# DLG2 – Disks large homolog 2 in Homo sapiens [Q15700]

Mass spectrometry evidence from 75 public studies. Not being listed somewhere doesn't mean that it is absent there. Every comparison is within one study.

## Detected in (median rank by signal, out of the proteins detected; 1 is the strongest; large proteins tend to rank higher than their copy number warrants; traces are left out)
* prefrontal cortex: no. 300 of 1600 (3 studies, 250 to 930)
* iPSC-derived cortical neurons: no. 520 of 4600 (1 study)
* hippocampus: no. 570 of 4100 (4 studies, 320 to 2800)
* occipital cortex: no. 660 of 3800 (1 study)
* temporal cortex: no. 750 of 4800 (2 studies, 670 to 820)
* cerebral cortex: no. 810 of 4600 (6 studies, 550 to 1300)
* dentate gyrus: no. 870 of 4900 (1 study)
* Purkinje cells: no. 730 of 3400 (1 study)
* frontal cortex: no. 740 of 3500 (6 studies, 300 to 1100)
* temporal lobe: no. 800 of 3800 (1 study)
* substantia nigra: no. 930 of 5000 (2 studies, 680 to 1200)
* cerebellum: no. 850 of 3700 (5 studies, 440 to 1100)
* brain: no. 1000 of 4700 (5 studies, 700 to 3100)
* parietal cortex: no. 920 of 3700 (1 study)
* motor cortex: no. 860 of 3000 (1 study)
* Ewing sarcoma cells: no. 1500 of 7300 (1 study)
* dorsolateral prefrontal cortex: no. 1000 of 2800 (1 study)
* vertebra: no. 1500 of 5700 (1 study)
* cerebellar cortex: no. 780 of 1500 (1 study)
* middle temporal gyrus: no. 1200 of 3200 (1 study)
* sensorimotor cortex: no. 1300 of 3200 (1 study)
* olfactory bulb: no. 1200 of 3000 (2 studies, 1000 to 1400)
* pheochromocytoma cells: no. 1500 of 3600 (1 study)
* prostate: no. 1300 of 2500 (1 study)
* anterior lens capsule: no. 2100 of 5500 (1 study)
* brainstem: no. 1800 of 4000 (1 study)
* skull: no. 2100 of 5100 (1 study)
* perirhinal cortex: no. 2200 of 4900 (1 study)
* meninges: no. 1600 of 2400 (1 study)
* medulla oblongata: no. 1800 of 2900 (1 study)
* CA1 region of hippocampus: no. 2400 of 5300 (1 study)
* cerebral organoids: no. 2300 of 4400 (2 studies, 910 to 3700)
* entorhinal cortex: no. 2500 of 4800 (1 study)
* PEO1 cells: no. 2900 of 6300 (1 study)
* A673 cells: no. 3000 of 5900 (2 studies, 2400 to 3700)
* skull bone marrow: no. 2600 of 4300 (1 study)
* prostate cancer cells: no. 3900 of 9600 (1 study)
* Ewing sarcoma xenograft tumors (Homo sapiens with Mus musculus): no. 3100 of 5600 (1 study)
* endometrium: no. 2600 of 4000 (1 study)
* KCNR cells: no. 4000 of 8700 (1 study)
* SH-SY5Y cells: no. 3900 of 8100 (4 studies, 2100 to 4500)
* OVCAR-3 cells: no. 3800 of 7300 (1 study)
* OCI-Ly1 cells: no. 4000 of 7900 (1 study)
* OV81.2 cells: no. 3900 of 7200 (1 study)
* high-grade glioma: no. 3100 of 4600 (1 study)
* OV231 cells: no. 4000 of 7200 (1 study)
* hippocampal graft (Homo sapiens with Mus musculus): no. 4100 of 7600 (1 study)
* fibroblasts (Homo sapiens with Human betaherpesvirus 5): no. 4000 of 6900 (1 study)
* fibroblasts: no. 4000 of 6800 (1 study)
* BE(2)-C cells: no. 4500 of 7400 (1 study)
* medulloblastoma tumor: no. 4800 of 8300 (1 study)
* medulloblastoma: no. 4700 of 7700 (2 studies)
* iPSC-derived retinal pigment epithelium: no. 4700 of 7600 (1 study)
* Mast97 cells: no. 5100 of 8700 (1 study)
* glioblastoma: no. 5000 of 8300 (2 studies, 4300 to 5600)
* MAST109 cells: no. 5200 of 8700 (1 study)
* SEM cells: no. 5100 of 8100 (1 study)

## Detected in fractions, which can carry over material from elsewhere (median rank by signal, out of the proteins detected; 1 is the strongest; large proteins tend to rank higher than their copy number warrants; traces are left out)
* brain, sarkosyl-insoluble fraction: no. 150 of 2500 (1 study)
* angular gyrus, sarkosyl-insoluble fraction: no. 380 of 7500 (1 study)
* cerebral cortex, insoluble fraction: no. 230 of 1200 (1 study)
* cerebral cortex, synaptoneurosomes: no. 620 of 5400 (1 study)
* angular gyrus, Sarkosyl-soluble fraction: no. 840 of 4000 (1 study)
* brain white matter, myelin: no. 930 of 4600 (1 study)

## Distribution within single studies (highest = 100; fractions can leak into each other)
* bone cancer cell lines 100, biliary tract cancer cell lines 90, endometrium cancer cell lines 72, esophagus cancer cell lines 61, down to haematopoietic and lymphoid cancer cell lines 24
* T47D cells 100, MDA-MB-157 cells 41, HCC1143 cells 41, HCC1419 cells 39, down to SUM149PT cells 28
* vertebra 100, skull 64, pelvis 29

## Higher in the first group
* human CHLA-25 Ewing sarcoma cells with doxycycline-inducible EWSR1-ERG shRNA | doxycycline-induced EWSR1-ERG knockdown vs untreated | 1.7-fold (n=3)
* 10-week cortical organoids differentiated from human induced pluripotent stem cells vs human induced pluripotent stem cells (UCLiOO017-A-1 line) | cortical organoids (IDMA medium) vs undifferentiated iPSCs | quantified only in IDMA organoid (n=3)
* 10-week cortical organoids differentiated from human induced pluripotent stem cells vs human induced pluripotent stem cells (UCLiOO017-A-1 line) | cortical organoids (BrainPhys medium) vs undifferentiated iPSCs | quantified only in BrainPhys organoid (n=3)
* human EW-3 Ewing sarcoma cells with doxycycline-inducible EWSR1-ERG shRNA | doxycycline-induced EWSR1-ERG knockdown vs untreated | 2.5-fold (n=3)
* human EW-7 Ewing sarcoma cells with doxycycline-inducible EWSR1-FLI1 shRNA | doxycycline-induced EWSR1-FLI1 knockdown vs untreated | 1.9-fold (n=3)
* human SH-SY5Y neuroblastoma cells | differentiated vs undifferentiated, wild type | quantified only in Diff WT (n=3)

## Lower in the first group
* human A673 Ewing sarcoma cells with doxycycline-inducible EWSR1-FLI1 shRNA | doxycycline-induced EWSR1-FLI1 knockdown vs untreated | 1.7-fold (n=3)
* brain microvessels isolated from post-mortem human cortex | development group (neonates and infants) vs children and adults | 3.4-fold (n=10)
* human iPSC-derived (KOLF2.1J) neurons differentiated for 21 days | HSV-1 (MOI 1, 5 days) vs mock infection | quantified only in mock 5 d (n=3)
* human RD-ES Ewing sarcoma cells with doxycycline-inducible EWSR1-FLI1 shRNA | doxycycline-induced EWSR1-FLI1 knockdown vs untreated | 2-fold (n=3)
* human UM-Chor1 chordoma cells expressing Cas9 | TBXT-inhibiting DARPin D4 vs control DARPin E3_5, both with non-targeting sgRNA | quantified only in control (n=3)
* human UM-Chor1 chordoma cells expressing Cas9 | TBXT-inhibiting DARPin D4 vs control DARPin E3_5, both with IGFBP3 knockout | quantified only in IGFBP3 KO (n=3)

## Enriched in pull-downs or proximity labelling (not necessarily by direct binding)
* streptavidin pull-downs of miniTurbo proximity labelling in human Flp-In T-REx 293 cells | LYN-miniTurbo pull-down vs GFP-miniTurbo, both DMSO | 9.1-fold (n=3)

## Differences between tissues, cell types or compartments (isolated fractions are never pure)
* cortical brain tissue of healthy adult humans | isolated cerebral vessels vs bulk cortical tissue | 7.3-fold lower (n=4)
* laser-microdissected epithelial cells from human fallopian tube lesions and high-grade serous carcinoma | FOXJ1-positive vs FOXJ1-negative epithelium | 2-fold higher (n=25)
* Homo sapiens | skull vs pelvis | 1.8-fold higher (n=15)
* Homo sapiens | skull vs vertebra | 1.6-fold lower (n=15)
* laser-microdissected formalin-fixed post-mortem human brain tissue | white matter vs cortex in control brain | 4.5-fold lower (n=3)